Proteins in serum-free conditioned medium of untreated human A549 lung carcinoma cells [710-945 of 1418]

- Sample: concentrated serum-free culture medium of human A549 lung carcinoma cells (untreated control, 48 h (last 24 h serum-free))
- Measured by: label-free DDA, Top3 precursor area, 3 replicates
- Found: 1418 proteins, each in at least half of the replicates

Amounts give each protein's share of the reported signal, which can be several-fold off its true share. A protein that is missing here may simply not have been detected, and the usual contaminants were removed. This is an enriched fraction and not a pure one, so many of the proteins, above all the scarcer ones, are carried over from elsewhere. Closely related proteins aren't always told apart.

710. RAP1B [59 ppm, known location: cell membrane and cytoplasm]
711. NECTIN2 [59 ppm, known location: cell membrane]
712. SFRP1 [59 ppm, known location: secreted]
713. NAP1L1 [58 ppm, known location: nucleus and melanosome]
714. ERAP1 [58 ppm, known location: endoplasmic reticulum]
715. IL18 [57 ppm, known location: cytoplasm and cytosol]
716. RBM39 [57 ppm, known location: nucleus]
717. PTMS [57 ppm]
718. FDPS [57 ppm, known location: cytoplasm]
719. QARS1 [57 ppm, known location: cytoplasm and cytosol]
720. NAP1L4 [57 ppm, known location: nucleus and cytoplasm]
721. ACBD3 [57 ppm, known location: Golgi and mitochondrion]
722. RPN1 [56 ppm, known location: endoplasmic reticulum and melanosome]
723. ELAVL1 [56 ppm, known location: cytoplasm and nucleus]
724. NUDC [56 ppm, known location: cytoplasm and cytoskeleton]
725. RPL7 [56 ppm, known location: cytoplasm]
726. EEF1D [56 ppm, known location: nucleus]
727. RAB11A [56 ppm, known location: cell membrane and endosome membrane]
728. DDB2 [55 ppm, known location: nucleus and chromosome]
729. RPS6 [55 ppm, known location: cytoplasm and nucleus]
730. FKBP10 [55 ppm, known location: endoplasmic reticulum]
731. CFL2 [55 ppm, known location: nucleus and cytoplasm]
732. ISOC1 [55 ppm]
733. NPLOC4 [55 ppm, known location: cytoplasm and cytosol]
734. RAB5C [55 ppm, known location: cell membrane and early endosome membrane]
735. H4C1 [54 ppm, known location: nucleus and chromosome]
736. CES1 [54 ppm, known location: endoplasmic reticulum and cytoplasm]
737. NUMA1 [54 ppm, known location: nucleus and nucleoplasm]
738. PUF60 [54 ppm, known location: nucleus]
739. NTN4 [54 ppm, known location: secreted and extracellular space]
740. RPL14 [54 ppm, known location: cytoplasm]
741. HLA-H [54 ppm, known location: cell membrane]
742. GSTO1 [54 ppm, known location: cytoplasm and cytosol]
743. TIMP4 [53 ppm, known location: secreted]
744. SNW1 [53 ppm, known location: nucleus]
745. PNP [52 ppm, known location: cytoplasm]
746. TNFRSF21 [52 ppm, known location: cell membrane]
747. EIF2A [52 ppm]
748. PPP1CB [52 ppm, known location: cytoplasm and nucleus]
749. SDF4 [51 ppm, known location: Golgi and cytoplasm]
750. ACTR1A [51 ppm, known location: cytoplasm and cytoskeleton]
751. DNAJA1 [51 ppm, known location: membrane and cytoplasm]
752. TSSC4 [51 ppm, known location: nucleus and cytoplasm]
753. B3GNT2 [51 ppm, known location: Golgi]
754. WDR12 [51 ppm, known location: nucleus and nucleolus]
755. PIR [50 ppm, known location: nucleus and cytoplasm]
756. CMPK1 [50 ppm, known location: nucleus and cytoplasm]
757. DSTN [50 ppm]
758. ACTN3 [49 ppm]
759. DHX15 [49 ppm, known location: nucleus and nucleolus]
760. H2BC18 [49 ppm, known location: nucleus and chromosome]
761. RPL10 [49 ppm, known location: cytoplasm]
762. VPS29 [49 ppm, known location: cytoplasm and membrane]
763. SF3A1 [49 ppm, known location: nucleus]
764. IK [49 ppm, known location: nucleus and nucleoplasm]
765. NACA [48 ppm, known location: cytoplasm and nucleus]
766. GLUD1 [48 ppm, known location: mitochondrion and endoplasmic reticulum]
767. TPM3 [48 ppm, known location: cytoplasm and cytoskeleton]
768. ALDH2 [48 ppm, known location: mitochondrion]
769. WARS1 [48 ppm, known location: cytoplasm]
770. PRNP [48 ppm, known location: cell membrane and Golgi]
771. CSDE1 [48 ppm, known location: cytoplasm and stress granule]
772. PRCP [47 ppm, known location: lysosome]
773. DDX6 [47 ppm, known location: cytoplasm and p-body]
774. DKK3 [47 ppm, known location: secreted]
775. PPP2R2A [47 ppm]
776. ATP6AP2 [47 ppm, known location: endoplasmic reticulum and lysosome]
777. EEA1 [47 ppm, known location: cytoplasm and early endosome membrane]
778. KPNA2 [47 ppm, known location: cytoplasm and nucleus]
779. SERPINB6 [47 ppm, known location: cytoplasm]
780. CTSV [47 ppm, known location: lysosome]
781. RNF113A [47 ppm, known location: nucleus]
782. MATN3 [46 ppm, known location: secreted]
783. GNB1 [46 ppm]
784. TCEA1 [46 ppm, known location: nucleus]
785. EPB41L1 [46 ppm, known location: cytoplasm and cytoskeleton]
786. SEC13 [46 ppm, known location: cytoplasmic vesicle and copii-coated vesicle membrane]
787. CANX [46 ppm, known location: endoplasmic reticulum and mitochondrion]
788. NAA10 [46 ppm, known location: cytoplasm and nucleus]
789. EEF1B2 [46 ppm]
790. BOD1 [46 ppm, known location: cytoplasm and cytoskeleton]
791. CALM3 [46 ppm, known location: cytoplasm and cytoskeleton]
792. MESD [45 ppm, known location: endoplasmic reticulum]
793. EWSR1 [45 ppm, known location: nucleus and cytoplasm]
794. YWHAH [45 ppm]
795. CAV1 [45 ppm, known location: Golgi and cell membrane]
796. GCLM [45 ppm]
797. RPS5 [45 ppm, known location: cytoplasm and nucleus]
798. MAT2B [45 ppm]
799. ANKFY1 [45 ppm, known location: cytoplasm and endosome membrane]
800. S100A10 [44 ppm]
801. GALM [44 ppm, known location: cytoplasm]
802. TFG [44 ppm, known location: endoplasmic reticulum]
803. KLC1 [44 ppm, known location: cell projection and growth cone]
804. ISYNA1 [44 ppm, known location: cytoplasm]
805. FTH1 [44 ppm, known location: cytoplasm and lysosome]
806. JUP [44 ppm, known location: cell junction and adherens junction]
807. HNRNPA3 [44 ppm, known location: nucleus]
808. PABPC4 [44 ppm, known location: cytoplasm]
809. EIF3H [44 ppm, known location: cytoplasm]
810. ERP44 [43 ppm, known location: endoplasmic reticulum]
811. IMPA1 [43 ppm, known location: cytoplasm]
812. BLMH [43 ppm, known location: cytoplasm and cytoplasmic granule]
813. BIN1 [43 ppm, known location: nucleus and cytoplasm]
814. PDLIM1 [42 ppm, known location: cytoplasm and cytoskeleton]
815. PLBD2 [42 ppm, known location: lysosome]
816. BOD1L1 [42 ppm, known location: chromosome]
817. PTGES3 [42 ppm, known location: cytoplasm]
818. SEMA3C [42 ppm, known location: secreted]
819. CTNND1 [42 ppm, known location: cell junction and adherens junction]
820. ETFA [42 ppm, known location: mitochondrion]
821. SNX1 [41 ppm, known location: endosome membrane and Golgi]
822. SH3KBP1 [41 ppm, known location: cytoplasm and cytoskeleton]
823. MCM5 [41 ppm, known location: nucleus and chromosome]
824. RCC1 [41 ppm, known location: nucleus and chromosome]
825. SF3B1 [41 ppm, known location: nucleus]
826. AKR1D1 [41 ppm, found in 2 of 3, known location: cytoplasm]
827. HCFC1 [41 ppm, known location: cytoplasm and nucleus]
828. SF1 [40 ppm, known location: nucleus]
829. LNPEP [40 ppm, known location: cell membrane and secreted]
830. MGAT2 [40 ppm, known location: Golgi]
831. RPL11 [40 ppm, known location: nucleus and nucleolus]
832. LTBP4 [40 ppm, known location: secreted and extracellular space]
833. H1-0 [40 ppm, known location: nucleus and chromosome]
834. SAFB [40 ppm, known location: nucleus]
835. NSUN2 [40 ppm, known location: nucleus and nucleolus]
836. MCAM [40 ppm, known location: membrane]
837. PSPC1 [40 ppm, known location: nucleus and nucleolus]
838. PDLIM5 [39 ppm, known location: postsynaptic density and presynapse]
839. NUDCD1 [39 ppm, known location: cytoplasm and nucleus]
840. PSMB8 [39 ppm, known location: cytoplasm and nucleus]
841. ADAM9 [39 ppm, known location: cell membrane and secreted]
842. MT2A [38 ppm]
843. CDC37 [38 ppm, known location: cytoplasm]
844. ELOB [38 ppm, known location: nucleus]
845. RPS26 [38 ppm, known location: cytoplasm and cytosol]
846. HMGB3 [38 ppm, known location: nucleus and chromosome]
847. ADSL [38 ppm]
848. CAPN1 [38 ppm, known location: cytoplasm and cell membrane]
849. ACOT7 [38 ppm, known location: cytoplasm and cytosol]
850. PXDN [38 ppm, known location: secreted and extracellular space]
851. SEPTIN7 [37 ppm, known location: cytoplasm and chromosome]
852. AP1M1 [37 ppm, known location: Golgi and cytoplasmic vesicle]
853. MCM7 [37 ppm, known location: nucleus and chromosome]
854. SUB1 [37 ppm, known location: nucleus]
855. SF3B2 [37 ppm, known location: nucleus]
856. RPS7 [37 ppm, known location: cytoplasm and cytoskeleton]
857. CTNNA1 [37 ppm, known location: cytoplasm and cytoskeleton]
858. U2AF2 [37 ppm, known location: nucleus]
859. LRP1 [37 ppm, known location: cell membrane and membrane]
860. SRPX [37 ppm, known location: cell surface]
861. CDK18 [36 ppm]
862. RAB1A [36 ppm, found in 2 of 3, known location: Golgi and endoplasmic reticulum]
863. CD46 [36 ppm, known location: cytoplasmic vesicle and secretory vesicle]
864. GGT1 [36 ppm, known location: cell membrane]
865. SUMO2 [36 ppm, known location: nucleus and pml body]
866. NDRG1 [35 ppm, known location: cytoplasm and cytosol]
867. SEPTIN2 [35 ppm, known location: cytoplasm and cytoskeleton]
868. PTPN12 [35 ppm, known location: cytoplasm and cell junction]
869. CLINT1 [35 ppm, known location: cytoplasm and perinuclear region]
870. SRP14 [34 ppm, known location: cytoplasm]
871. API5 [34 ppm, known location: nucleus and cytoplasm]
872. F11R [34 ppm, known location: cell junction and tight junction]
873. NMT1 [34 ppm, known location: cytoplasm and cytosol]
874. ACOT9 [34 ppm, known location: mitochondrion]
875. ALDH16A1 [34 ppm]
876. UBAP2L [33 ppm, known location: nucleus and chromosome]
877. STAT1 [33 ppm, known location: cytoplasm and nucleus]
878. TIPRL [33 ppm, known location: cytoplasm]
879. CLUH [33 ppm, known location: cytoplasm and cytoplasmic granule]
880. CIAPIN1 [33 ppm, known location: cytoplasm and nucleus]
881. GFUS [33 ppm]
882. TMPO [33 ppm, known location: nucleus and chromosome]
883. PYGL [33 ppm, known location: cytoplasm and cytosol]
884. ESD [33 ppm, known location: cytoplasm and cytoplasmic vesicle]
885. IRGQ [32 ppm, known location: lysosome and cytoplasmic vesicle]
886. ATP5F1B [32 ppm, known location: mitochondrion]
887. PSMD4 [32 ppm]
888. RO60 [32 ppm, known location: cytoplasm]
889. PRRC2C [32 ppm, known location: cytoplasm and stress granule]
890. HNRNPH3 [32 ppm, known location: nucleus]
891. DNPEP [32 ppm, known location: cytoplasm]
892. EPHB4 [32 ppm, known location: cell membrane]
893. IST1 [32 ppm, known location: cytoplasmic vesicle and cytoplasm]
894. SKIC8 [32 ppm, known location: nucleus and cytoplasm]
895. SARS1 [32 ppm, known location: cytoplasm and nucleus]
896. NIT2 [31 ppm, known location: cytoplasm]
897. FKBP9 [31 ppm, found in 2 of 3, known location: endoplasmic reticulum]
898. SNRPB [31 ppm, known location: cytoplasm and cytosol]
899. CSTF2 [31 ppm, known location: nucleus]
900. EIF5 [31 ppm, known location: cytoplasm]
901. SNRPD3 [31 ppm, known location: cytoplasm and cytosol]
902. PCNP [31 ppm, known location: nucleus]
903. PCMT1 [31 ppm, known location: cytoplasm and cytosol]
904. LUZP1 [31 ppm, known location: cytoplasm and cytoskeleton]
905. TACC2 [31 ppm, known location: cytoplasm and nucleus]
906. XRN2 [31 ppm, known location: nucleus and nucleolus]
907. RPL21 [31 ppm, known location: cytoplasm and cytosol]
908. LARS1 [31 ppm, known location: cytoplasm]
909. HSD17B4 [31 ppm, known location: peroxisome]
910. USO1 [30 ppm, known location: cytoplasm and cytosol]
911. NECTIN1 [30 ppm, known location: cell membrane and cell junction]
912. EPHX1 [30 ppm, known location: microsome membrane and endoplasmic reticulum]
913. FCHO2 [30 ppm, known location: membrane and clathrin-coated pit]
914. EIF4H [30 ppm, known location: cytoplasm and perinuclear region]
915. OTUB1 [30 ppm, known location: cytoplasm]
916. IDH2 [30 ppm, known location: mitochondrion]
917. WBP11 [30 ppm, known location: nucleus and cytoplasm]
918. TES [30 ppm, known location: cytoplasm and cell junction]
919. PSMB9 [30 ppm, known location: cytoplasm and nucleus]
920. MRE11 [29 ppm, known location: nucleus and chromosome]
921. RPL24 [29 ppm, known location: cytoplasm]
922. DSP [29 ppm, known location: cell junction and desmosome]
923. LARP1 [29 ppm, known location: cytoplasm and cytoplasmic granule]
924. IDE [29 ppm, known location: cytoplasm and cytosol]
925. SHMT2 [29 ppm, known location: mitochondrion and cytoplasm]
926. IPO7 [29 ppm, known location: cytoplasm and nucleus]
927. CSTB [29 ppm, known location: cytoplasm and nucleus]
928. TLL1 [28 ppm, known location: secreted]
929. SGTA [28 ppm, known location: cytoplasm and nucleus]
930. PLD3 [28 ppm, known location: endoplasmic reticulum and lysosome]
931. XPNPEP1 [28 ppm, known location: cytoplasm and cytosol]
932. ALDH7A1 [28 ppm, known location: cytoplasm and cytosol]
933. CMAS [27 ppm, known location: nucleus]
934. ST13 [27 ppm, known location: cytoplasm]
935. FARSA [27 ppm, known location: cytoplasm]
936. RCN1 [27 ppm, known location: endoplasmic reticulum]
937. NUDT5 [27 ppm, known location: nucleus]
938. ATP1B1 [27 ppm, known location: cell membrane and apical cell membrane]
939. TMEM106B [27 ppm, known location: late endosome membrane and lysosome]
940. TMED9 [27 ppm, known location: endoplasmic reticulum and Golgi]
941. MYL12B [26 ppm]
942. BAG3 [26 ppm, known location: nucleus and cytoplasm]
943. RPL22 [26 ppm, known location: cytoplasm]
944. HSPA4L [26 ppm, known location: cytoplasm and nucleus]
945. DNAJA2 [26 ppm, known location: membrane]